## CP33C (RNA-binding (RRM/RBD/RNP motifs) family protein), Arabidopsis thaliana [A8MS54]

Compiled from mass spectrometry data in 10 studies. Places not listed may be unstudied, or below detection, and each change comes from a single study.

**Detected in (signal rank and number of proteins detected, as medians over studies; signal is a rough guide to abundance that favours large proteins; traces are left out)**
  leaf  #890 of 1800 (4 studies, 740 to 980)
  rosette  #890 of 1600 (1 study)
  mature pollen  #1700 of 3700 (1 study)

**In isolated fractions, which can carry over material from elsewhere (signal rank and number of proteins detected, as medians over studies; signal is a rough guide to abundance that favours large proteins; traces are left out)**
  leaf, thylakoid membranes  #590 of 2000 (1 study)

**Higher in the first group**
  seeds of Arabidopsis thaliana Col-0; 48 h vs 26 h after imbibition: 5.6x (n=3)
  seeds of Arabidopsis thaliana Col-0; 72 h vs 48 h after imbibition: 2.6x (n=3)
  seeds of Arabidopsis thaliana accession Col-0; imbibed (48 h) vs after-ripened seeds, monosomal fraction: 14x (n=3)
  seeds of Arabidopsis thaliana accession Col-0; imbibed (48 h) vs freshly harvested seeds, polysomal fraction: 21x (n=3)
  seeds of Arabidopsis thaliana accession Cvi-0; imbibed (48 h) vs after-ripened seeds, monosomal fraction: 3.5x (n=3)

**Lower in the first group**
  seeds of Arabidopsis thaliana accession Cvi-0 vs seeds of Arabidopsis thaliana accession Col-0; Cvi-0 vs Col-0, imbibed seeds, monosomal fraction: 3.5x (n=3)
  seeds of Arabidopsis thaliana accession Cvi-0 vs seeds of Arabidopsis thaliana accession Col-0; Cvi-0 vs Col-0, imbibed seeds, polysomal fraction: 3.2x (n=3)
  6-day-old Arabidopsis thaliana Col-0 seedlings; lincomycin vs untreated, in Col-0: 3.2x (n=3)
  6-day-old Arabidopsis thaliana gun1-102 mutant seedlings; lincomycin vs untreated, in gun1-102 mutant: 1.8x (n=3)